## Ociad2 OCIA domain-containing protein 2 in Mus musculus

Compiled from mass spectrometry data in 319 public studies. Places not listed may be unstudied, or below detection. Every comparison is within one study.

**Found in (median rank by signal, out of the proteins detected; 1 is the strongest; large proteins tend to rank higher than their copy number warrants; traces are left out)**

intestinal epithelial cells: rank 290 of 7300 (1 study)
gastric epithelial cells: rank 480 of 4400 (1 study)
cecum: rank 480 of 4200 (1 study)
cortical thymic epithelial cells: rank 400 of 2900 (1 study)
colon epithelial cells: rank 630 of 5800 (4 studies, 230 to 1400)
proximal colon: rank 760 of 5900 (1 study)
colon (Mus musculus with Citrobacter rodentium): rank 700 of 4700 (1 study)
jejunum: rank 760 of 5400 (3 studies, 630 to 2300)
colon absorptive progenitor cells: rank 420 of 1600 (1 study)
pancreatic islets: rank 830 of 5900 (5 studies, 460 to 1200)
colon crypt stem cells: rank 450 of 1600 (1 study)
colon enterocytes: rank 440 of 1500 (1 study)
intestine: rank 920 of 6000 (4 studies, 490 to 2300)
distal colon: rank 950 of 6000 (1 study)
colon tuft cells: rank 360 of 830 (1 study)
quadriceps muscle: rank 820 of 4200 (2 studies, 560 to 1100)
small intestine: rank 1100 of 6900 (1 study)
colon epithelium (Mus musculus with Citrobacter rodentium): rank 1100 of 6300 (1 study)
Paneth cells (Mus musculus with Salmonella enterica): rank 940 of 4600 (1 study)
Paneth cells: rank 980 of 4600 (1 study)
hippocampal CA pyramidal cell layer: rank 890 of 3800 (1 study)
colon: rank 910 of 3900 (9 studies, middle half 840 to 1300)
MIN6 cells: rank 1100 of 5600 (2 studies, 600 to 1600)
colon secretory progenitor cells: rank 510 of 1100 (1 study)
intestinal organoids: rank 1000 of 4600 (3 studies, 740 to 1200)
Purkinje cells: rank 790 of 2600 (1 study)
large intestine: rank 1400 of 7300 (1 study)
stomach: rank 1400 of 7700 (3 studies, 1200 to 1700)
gastrocnemius muscle: rank 1000 of 4100 (3 studies, 610 to 1100)
brain endothelial cells: rank 1200 of 4900 (4 studies, 710 to 2000)
primary myoblasts: rank 1200 of 5000 (2 studies, 1000 to 1400)
intestinal crypts: rank 1100 of 3800 (2 studies, 560 to 1600)
corpus callosum: rank 1300 of 5100 (2 studies, 1100 to 1500)
sperm: rank 1100 of 4200 (3 studies, 880 to 3400)
hippocampus: rank 1200 of 4200 (41 studies, middle half 870 to 1600)
pancreatic cancer cells: rank 1600 of 7100 (1 study)
cerebral cortex: rank 1400 of 5000 (13 studies, middle half 1200 to 1500)
motor cortex: rank 890 of 2100 (1 study)
pancreatic cancer organoids: rank 1400 of 5100 (1 study)
olfactory bulb: rank 1200 of 3600 (3 studies, 740 to 1600)
type II pneumocytes: rank 810 of 1600 (1 study)
colonic mucus: rank 800 of 1500 (1 study)
ileum: rank 1600 of 6100 (1 study)
primary neurons: rank 2100 of 9200 (1 study)
rectus femoris muscle: rank 1200 of 2700 (1 study)
medial prefrontal cortex: rank 1100 of 2400 (1 study)
nucleus accumbens: rank 870 of 1500 (1 study)
hippocampal slice culture: rank 960 of 1800 (1 study)
small intestine epithelium: rank 1500 of 4200 (2 studies, 920 to 2100)
cortex: rank 1700 of 5400 (2 studies, 1400 to 2100)
dentate gyrus: rank 1700 of 4700 (1 study)
tibialis anterior muscle: rank 1200 of 2400 (2 studies, 980 to 1400)
pancreas: rank 2100 of 7000 (3 studies, 1800 to 3100)
brain: rank 2000 of 5600 (34 studies, middle half 1500 to 2900)
skeletal muscle: rank 1500 of 3000 (10 studies, middle half 1300 to 1900)
liver: rank 2000 of 5200 (66 studies, middle half 1500 to 2500)
striatum: rank 2000 of 5700 (7 studies, 420 to 2800)
hepatocytes: rank 2100 of 5300 (4 studies, 1800 to 2500)
prefrontal cortex: rank 2200 of 5600 (4 studies, 1400 to 2600)
bEnd.3 cells: rank 2100 of 5300 (2 studies, 1900 to 2300)
KP-1 cells: rank 1800 of 3600 (1 study)
hippocampal neurons: rank 2600 of 7300 (2 studies, 1300 to 3800)
cultured hippocampal neurons: rank 2100 of 4400 (1 study)
thalamus: rank 2900 of 8800 (1 study)
muscle satellite cells: rank 1600 of 2700 (1 study)
microglia: rank 2900 of 8300 (2 studies, 1400 to 4300)
alveolar type 2 cells: rank 2000 of 3700 (1 study)
hippocampal graft (Homo sapiens with Mus musculus): rank 2900 of 7600 (1 study)
muscle: rank 2000 of 3500 (2 studies, 1900 to 2000)
Y1 cells: rank 2000 of 3400 (1 study)
C2C12 myotubes: rank 2100 of 3600 (1 study)
retina: rank 3000 of 7700 (1 study)
thymus: rank 3100 of 7900 (2 studies, 2700 to 3400)
primary hepatocytes: rank 2500 of 4900 (2 studies, 2100 to 2800)
glomerulus: rank 3000 of 7400 (2 studies, 2800 to 3200)
cerebellum: rank 2900 of 6600 (5 studies, 2000 to 3200)
circle of Willis: rank 2200 of 4000 (1 study)
soleus muscle: rank 2300 of 3900 (2 studies, 1600 to 3000)
hypothalamus: rank 3000 of 6700 (4 studies, 2200 to 3600)
kidney tubules: rank 3000 of 6600 (1 study)
lung: rank 3300 of 7300 (6 studies, 1400 to 5000)
mixed forebrain culture: rank 2300 of 3300 (1 study)
dorsal root ganglion: rank 3500 of 7600 (2 studies, 2400 to 4600)
left atrium: rank 3000 of 5500 (1 study)
heart: rank 2900 of 4900 (7 studies, 1800 to 4100)
right atrium: rank 3200 of 5500 (2 studies, 3000 to 3400)
diaphragm: rank 3400 of 6100 (1 study)
cardiomyocytes: rank 3300 of 5800 (2 studies, 3200 to 3400)
iKras PDAC cells: rank 3200 of 5100 (1 study)
cortical neurons: rank 3800 of 7300 (2 studies, 2700 to 4900)
embryo head: rank 4000 of 7400 (1 study)
cardiac outflow tract: rank 3800 of 6200 (1 study)
brown adipose tissue: rank 3800 of 6300 (2 studies, 2500 to 5100)
kidney: rank 3800 of 6300 (10 studies, middle half 2800 to 4100)
muscle stem cells: rank 4100 of 6900 (1 study)
LLC cells: rank 3700 of 5500 (1 study)
LM3 cells: rank 3900 of 5800 (1 study)
ML-1 cells: rank 4500 of 7000 (1 study)
blood progenitor cells: rank 5000 of 8300 (1 study)
CD8+ T cells: rank 4900 of 7700 (1 study)
C2C12 cells: rank 4800 of 7200 (1 study)
testis: rank 5800 of 8400 (1 study)

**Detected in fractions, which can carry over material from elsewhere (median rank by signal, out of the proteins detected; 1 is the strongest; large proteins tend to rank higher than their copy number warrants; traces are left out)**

brain, mitochondria: rank 350 of 2500 (2 studies, 130 to 580)
hippocampus, autophagic vesicles: rank 350 of 1800 (1 study)
intestinal organoids, mitochondria: rank 440 of 2700 (1 study)
skeletal muscle, mitochondria: rank 280 of 1000 (1 study)
prefrontal cortex, synaptic membranes: rank 530 of 3100 (1 study)
liver, membranes: rank 390 of 1600 (1 study)
hippocampus, synaptic membranes: rank 560 of 2900 (1 study)
urinary bladder, integral membranes: rank 460 of 1800 (1 study)
striatum, synaptic membranes: rank 620 of 2700 (2 studies, 580 to 660)
hippocampus, synaptosomes: rank 840 of 4000 (4 studies, 380 to 1000)
synaptosomes: rank 840 of 3000 (1 study)
frontal cortex, synaptosomes: rank 840 of 2800 (1 study)
cerebral cortex, synaptosomes: rank 1500 of 8100 (1 study)
striatum, synaptosomes: rank 1500 of 7800 (1 study)
cortical neuron soma, soma: rank 1500 of 5800 (1 study)
brain microvessels, microvascular fragments: rank 2700 of 9100 (1 study)

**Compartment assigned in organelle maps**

mitochondrion: liver

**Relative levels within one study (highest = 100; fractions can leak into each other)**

right atrium 100, left atrium 80, right ventricle 20, left ventricle 14
lung 100, kidney 28
hippocampus 100, cerebral cortex 59, cerebellum 33
brain 100, liver 87, kidney 40
stomach 100, large intestine 99, brain 49
hippocampus 100, olfactory bulb 95, frontal cortex 79, septum 67, down to cerebellum 19

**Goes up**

membrane fraction of bone marrow cells from INR leukemic mice co-cultured with bone marrow endothelial cells | Compound 27 Elovl1 inhibitor (7 days) vs vehicle | 2.9-fold (n=3)
brain of C57BL/6J mice | 4 weeks vs 1 week of age | 5.5-fold (n=9)
mouse embryonic fibroblasts and early iPSC colonies during reprogramming with Yamanaka factors | CYLD-deficient vs wild-type, day 3 of reprogramming | 2.1-fold (n=3)
mini-gut organoids grown from mouse Lgr5+ intestinal stem cells in Matrigel | differentiated enterocyte-like state (Wnt inhibition with IWP-2) vs crypt-like state (Wnt stimulation with CHIR99021) | 2.4-fold (n=3)
mini-gut organoids grown in Matrigel from mouse Lgr5+ intestinal stem cells | differentiated (Wnt inhibition, IWP-2) vs crypt-like (Wnt stimulation, CHIR99021) | 2.4-fold (n=3)
mitochondria isolated from liver of adult C3H/HeJ mice | DEN-induced tumor vs saline-treated liver | 1.7-fold (n=8)
liver of C57BL/6J mice | 4 weeks vs 1 week of age | 1.9-fold (n=10)
YFP-high sorted Purkinje neurons of mice | Mfn2 knockout vs control, at 8 weeks | 2.7-fold (n=3)
sperm from the cauda epididymis of 8-week-old male mice | Tmem232 knockout vs wild type | 2.5-fold (n=3)

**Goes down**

bone marrow-derived macrophages differentiated in vitro with M-CSF from C57BL/6J mice | LPS (10 ng/ml, 24 h) vs untreated | 1.6-fold (n=4)
EpCAM+ colonic epithelial cells sorted from distal colon of C57BL/6 mice | wild-type C. rodentium-attached cells (6 dpi) vs uninfected | 2.1-fold (n=3)
EpCAM+ colonic epithelial cells sorted from distal colon of C57BL/6 mice | CRM12 C. rodentium-attached cells (6 dpi) vs uninfected | 1.8-fold (n=3)
kidney of adult mice | unilateral ureteral obstruction vs sham operation | 9.6-fold (n=5)
Slc33a1 knockout KPK mouse lung cancer cells | Slc33a1 knockout with empty vector vs Slc33a1 cDNA add-back | 1.7-fold (n=3)
left ventricle of adult mice | high-fat diet, L-NAME and chronic hypoxia vs standard chow diet | 2.4-fold (n=5)
liver of C57BL/6N-background mice | Apc/Smad4 intestinal cancer cachexia vs wild-type littermates, males | 1.7-fold (n=2)
livers of adult female mice after 24 h fasting | hepatocyte Tsc1 knockout vs wild type | 1.3-fold (n=4)
liver of mice | liver-specific Lonp1 knockout vs wild type | 2-fold (n=3)
liver of adult male CD2F1 mice | C26 tumour-bearing cachexia vs PBS control, both vehicle-treated | 1.5-fold (n=4)
lung tissue of mice | bleomycin vs saline, in Vcan heterozygous mice | 2.3-fold (n=3)
lung of adult C57BL/6J mice | bleomycin (21 days) vs PBS, in wild type | 1.3-fold (n=3)
pancreas of mice | cerulein-induced acute pancreatitis vs sham | 1.6-fold (n=6)
pancreatic islets of female mice | beta-cell Vps41 knockout vs floxed control | 2.4-fold (n=3)
primary myoblasts isolated from mouse gastrocnemius muscle and expanded in culture | ERK inhibitor (24 h) vs DMSO | 2-fold (n=3)
proximal colon of mice | treated vs untreated | 1.6-fold (n=8)
right ventricle of mice | Pkp2 conditional knockout vs control | 1.5-fold (n=5)
right ventricle of adult mice | high-fat diet, L-NAME and chronic hypoxia vs standard chow diet | 1.9-fold (n=4)
back skin of adult mice | imiquimod with vehicle gel vs vehicle gel only | 1.6-fold (n=6)

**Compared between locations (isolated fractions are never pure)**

Mus musculus | isolated brain endothelial cells vs full brain tissue | 1.7-fold lower (n=4)
Mus musculus synaptic membranes | cerebellum vs hippocampus, males | 3.3-fold lower (n=4)
Mus musculus | cerebellum vs frontal cortex | 3.9-fold lower (n=8)
Mus musculus | cTECs vs mTECs | 1.8-fold higher (n=3)
Mus musculus | dentate gyrus granule cells vs CA pyramidal cells | 7.9-fold lower (n=2)
Mus musculus | distal vs proximal colon epithelium | 1.6-fold lower (n=4)
Mus musculus | hippocampus vs cerebral cortex | 1.9-fold higher (n=16)
Mus musculus | kidney vs brain | 2.5-fold lower (n=2)
Mus musculus nuclear extract | kidney vs liver, ZT4 | 1.8-fold lower (n=3)
Mus musculus nuclear extract | kidney vs liver, ZT10 | 2.3-fold lower (n=3)
heart tissue of mice | left atrium vs left ventricle | 5.3-fold higher (n=3)
Mus musculus | lung vs kidney | 3.3-fold higher (n=3)
Mus musculus nuclear extract | lung vs liver, ZT10 | 2.6-fold lower (n=3)
heart tissue of mice | right atrium vs right ventricle | 3.4-fold higher (n=3)